# ATP18 ATP synthase subunit J, mitochondrial in Saccharomyces cerevisiae [P81450]

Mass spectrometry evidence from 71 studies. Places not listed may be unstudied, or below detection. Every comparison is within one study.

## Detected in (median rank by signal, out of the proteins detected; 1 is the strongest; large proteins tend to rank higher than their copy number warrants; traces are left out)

  colonies | #430 of 2500 (1 study)
  meiotic cells | #740 of 2600 (1 study)
  cultured cells | #940 of 3500 (55 studies, middle half 720 to 1800)

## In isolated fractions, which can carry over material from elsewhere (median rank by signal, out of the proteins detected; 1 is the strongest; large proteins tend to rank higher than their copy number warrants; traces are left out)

  cultured cells, nucleus | #140 of 3300 (1 study)
  cultured cells, mitochondria | #220 of 2600 (5 studies, 44 to 320)
  cultured cells, 3,000 g pellet | #420 of 3900 (1 study)
  cultured cells, 1,000 g pellet | #440 of 3900 (1 study)
  cultured cells, vacuolar membrane | #550 of 2600 (1 study)
  cultured cells, 6,000 g pellet | #1000 of 4000 (1 study)

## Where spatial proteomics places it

  mitochondrion | yeast cells

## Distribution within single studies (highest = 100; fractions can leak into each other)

  fractions of cultured cells: carbonate-washed membranes 100, ER membranes, Rtn1 immunoisolation 68, crude membranes 34, whole 25
  fractions of cultured cells: 3,000 g pellet 100, 1,000 g pellet 99, 6,000 g pellet 32, 12,000 g pellet 3

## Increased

  Saccharomyces cerevisiae cells | ethanol vs glucose as carbon source, wild type | 25× (n=4)
  whole cells of Saccharomyces cerevisiae strain BY4741 | oleate vs glucose as carbon source | 2.6× (n=4)

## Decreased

  Saccharomyces cerevisiae chemostat cultures at dilution rate 0.2 per hour | nitrogen limitation (C/N 30) vs carbon limitation | 1.4× (n=2)
  Saccharomyces cerevisiae cells grown in synthetic complete glucose medium | ups1Δ vs wild type | 1.7× (n=4)
  Saccharomyces cerevisiae cells | 2 h recovery vs YPE growth, wild type | 1.8× (n=3)
  Saccharomyces cerevisiae cells grown on synthetic minimal glucose medium for 24 h | PMR1 deletion vs wild type | 1.3× (n=3)
  clarified lysate of Saccharomyces cerevisiae BY4742 cells from log-phase culture | desiccated and rehydrated soluble fraction vs total lysate | 3.5× (n=3)

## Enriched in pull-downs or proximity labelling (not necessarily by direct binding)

  anti-GFP pull-downs from Saccharomyces cerevisiae cells grown in galactose medium | Hsp78-GFP pull-down vs control pull-down | quantified only in WT Hsp78-GFP (n=4)
  Protein A affinity purifications from Saccharomyces cerevisiae mitochondria | Mic60-PA pull-down vs untagged wild-type control | 3.1× (n=4)
  Psd1-His containing complexes from mitochondria of Saccharomyces cerevisiae | Psd1-His vs untagged wild type | 5.5× (n=4)
  streptavidin pull-downs of biotinylated proteins from isolated mitochondria of Saccharomyces cerevisiae | intermembrane space APEX vs no APEX, wild type | quantified only in WT IMS-APEX (n=4)